RPS24 – 40S ribosomal protein S24 in Gallus gallus [A0A1L1RT65]

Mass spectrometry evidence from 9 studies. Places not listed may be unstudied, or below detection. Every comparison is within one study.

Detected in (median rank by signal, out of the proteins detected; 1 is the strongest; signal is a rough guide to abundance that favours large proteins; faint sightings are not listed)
midbrain; #130 of 5800 (1 study)
chondrogenic micromass culture; #290 of 5900 (1 study)
bursa of Fabricius (Gallus gallus with Reticuloendotheliosis virus); #450 of 5600 (1 study)
liver; #480 of 3300 (2 studies, 340 to 630)
embryonic fibroblasts; #480 of 2300 (1 study)
DT40 cells; #740 of 5100 (2 studies, 300 to 1200)
skeletal muscle; #410 of 1000 (1 study)
brain; #1000 of 6300 (1 study)